== Bos taurus DHODH Dihydroorotate dehydrogenase (quinone), mitochondrial [Q5E9W3] ==

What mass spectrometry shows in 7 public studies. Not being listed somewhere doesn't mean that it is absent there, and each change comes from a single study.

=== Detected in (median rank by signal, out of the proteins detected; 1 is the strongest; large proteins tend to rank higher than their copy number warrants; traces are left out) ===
- 8-12 cell embryo — no. 310 of 1600 (1 study)
- 4-6 cell embryo — no. 330 of 1600 (1 study)
- embryo — no. 340 of 1700 (1 study)
- kidney — no. 1000 of 5200 (1 study)
- blastocyst — no. 790 of 2200 (2 studies, 660 to 920)
- rumen epithelium — no. 2000 of 3000 (1 study)
- arcuate nucleus — no. 2900 of 4300 (1 study)

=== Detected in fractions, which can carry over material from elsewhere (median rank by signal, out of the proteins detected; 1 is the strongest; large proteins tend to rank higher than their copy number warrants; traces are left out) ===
- heart, mitochondria — no. 630 of 3500 (1 study)